Chlamydomonas reinhardtii Mitochondrial substrate carrier protein (CHLRE_16g672650v5)

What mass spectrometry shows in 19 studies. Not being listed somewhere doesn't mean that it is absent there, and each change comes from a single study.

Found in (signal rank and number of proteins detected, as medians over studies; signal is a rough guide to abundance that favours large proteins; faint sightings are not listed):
  cultured cells | #100 of 2300 (15 studies, middle half 67 to 170)

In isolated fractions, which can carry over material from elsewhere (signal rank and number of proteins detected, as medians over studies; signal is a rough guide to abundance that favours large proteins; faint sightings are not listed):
  cultured cells, lipid droplets | #7 of 390 (1 study)
  cultured cells, membranes | #26 of 1800 (1 study)
  cultured cells, thylakoids | #30 of 2200 (1 study)
  cultured cells, thylakoid membranes | #36 of 1300 (1 study)
  thylakoids, BN-PAGE gel region | #97 of 820 (1 study)